OAT, Ornithine aminotransferase, mitochondrial, Bos taurus

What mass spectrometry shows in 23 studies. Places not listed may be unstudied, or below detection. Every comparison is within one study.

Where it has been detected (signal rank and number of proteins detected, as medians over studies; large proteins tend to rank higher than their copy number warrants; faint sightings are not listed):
  cumulus cells	rank 32 of 2100 (1 study)
  granulosa cells	rank 120 of 4100 (1 study)
  myoblasts	rank 290 of 4800 (1 study)
  oocytes	rank 120 of 560 (1 study)
  blastocyst	rank 260 of 2200 (2 studies, 200 to 330)
  submandibular gland	rank 390 of 3100 (1 study)
  testis	rank 580 of 4400 (1 study)
  sperm	rank 430 of 1700 (3 studies, 200 to 750)
  corpus luteum	rank 440 of 1700 (1 study)
  MDBK cells (Bos taurus with Caprine alphaherpesvirus 1)	rank 610 of 3100 (1 study)
  anterior pituitary	rank 660 of 3800 (1 study)
  endometrial epithelial cells	rank 450 of 1700 (1 study)
  cerebral cortex	rank 430 of 1200 (1 study)
  kidney	rank 1000 of 5200 (1 study)
  MDBK cells	rank 1000 of 3100 (1 study)
  arcuate nucleus	rank 1300 of 4300 (1 study)
  milk somatic cells	rank 870 of 1500 (1 study)
  rumen epithelium	rank 1600 of 3000 (1 study)

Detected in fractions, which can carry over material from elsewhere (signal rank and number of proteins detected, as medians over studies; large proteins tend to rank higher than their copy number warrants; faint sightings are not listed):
  heart, mitochondria	rank 500 of 3500 (1 study)

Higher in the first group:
  culture medium of knee articular cartilage explants from 1-2-week-old calves; TNFα/IL-6/sIL-6R cytokines vs untreated: 6x (n=3)
  culture medium of knee articular cartilage explants from 1-2-week-old calves; injury plus cytokines vs untreated: 6.1x (n=3)
  corpus luteum of German Fleckvieh dairy cows; estrous cycle day >18 vs day 13-17 (regression): 2.6x (n=8)
  corpus luteum of German Fleckvieh dairy cows; pregnancy month >7 vs month 1-2: 1.9x (n=8)
  pools of 4 in vivo-developed embryos from Holstein donor cows; blastocyst vs 8-12 cell stage: 13x (n=4)

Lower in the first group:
  primary bovine myoblast lines derived from skeletal muscle and expanded in culture; conventional differentiation medium vs undifferentiated myoblasts in myoblast medium: 1.4x (n=2)